## SNF2H interactors in mouse embryonic stem cells: anti-SNF2H pull-down versus Snf2h-knockout mock pull-down

SNF2H (encoded by Smarca5) is the ATPase of the mammalian ISWI chromatin remodelers. It pairs with different accessory subunits to form distinct subcomplexes, such as NURF (with BPTF), ACF (with BAZ1A), RSF (with RSF1), CERF (with CECR2), and the WICH and NoRC complexes, the latter of which is nucleolar. Here an antibody against SNF2H was used to pull down proteins from nuclear extracts of wild-type mouse embryonic stem cells. The same pull-down from cells lacking SNF2H serves as the background control, so proteins that are higher in wild type are candidate SNF2H partners.

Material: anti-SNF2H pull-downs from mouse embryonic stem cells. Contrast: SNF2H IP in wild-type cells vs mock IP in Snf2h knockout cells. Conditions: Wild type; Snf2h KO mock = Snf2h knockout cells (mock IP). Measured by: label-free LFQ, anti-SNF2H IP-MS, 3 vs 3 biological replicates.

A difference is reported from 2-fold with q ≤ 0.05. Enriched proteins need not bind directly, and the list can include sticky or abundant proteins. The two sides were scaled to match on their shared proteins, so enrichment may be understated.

Of 459 proteins compared, 23 were enriched.

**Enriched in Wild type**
Gene name,Description,Factor
Rrp1b,Ribosomal RNA processing protein 1 homolog B,7.6-fold
Nop2,28S rRNA (cytosine-C(5))-methyltransferase,3.8-fold
Rsl1d1,Ribosomal L1 domain-containing protein 1,3.3-fold
Hnrnpa1,Heterogeneous nuclear ribonucleoprotein A1,3-fold
H2az2/H2az1,Histone H2A.V,2.9-fold
H4c1,Histone H4,2.6-fold
Hist1h2bp/H2bc4/H2bc18/…,Histone H2B type 1-P,2.6-fold
Hist1h2ap/Hist1h2ao/Hist1h2an/…,Histone H2A type 1-P,2.5-fold
H3c2,Histone H3.2,2.5-fold
Pwwp3a,PWWP domain-containing DNA repair factor 3A,2.3-fold
Wdr18,WD repeat-containing protein 18,2.3-fold
Ddx18,ATP-dependent RNA helicase DDX18,2.2-fold
Alyref/Alyref2,THO complex subunit 4,2.1-fold
Ebna1bp2,Probable rRNA-processing protein EBP2,2-fold

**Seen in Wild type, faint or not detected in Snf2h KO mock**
Gene name,Description,Replicates detected
Smarca5,SWI/SNF-related matrix-associated actin-dependent regulator of chromatin subfamily A member 5,3/3
Bptf,Bromodomain PHD finger transcription factor,3/3
Cecr2,Chromatin remodeling regulator CECR2,3/3
Rsf1,Remodeling and spacing factor 1,3/3
Bacc1,BPTF-associated chromatin complex component 1,3/3
Dpy30,Protein dpy-30 homolog,3/3
Baz1a,Bromodomain adjacent to zinc finger domain protein 1A,3/3
Utp18,U3 small nucleolar RNA-associated protein 18 homolog,3/3
Nop14,Nucleolar protein 14,3/3

The bait was detected only in the wild-type pull-downs, together with the accessory subunits BPTF, CECR2, RSF1 and BAZ1A, the BPTF-associated protein BACC1 and DPY30. Core histones and the histone variant H2A.V are modestly enriched, which fits a remodeler that binds nucleosomes. Several nucleolar rRNA-processing proteins (RRP1B, NOP2, RSL1D1, DDX18, UTP18, NOP14) also co-purify, which may reflect SNF2H's nucleolar complexes or indirect association through chromatin.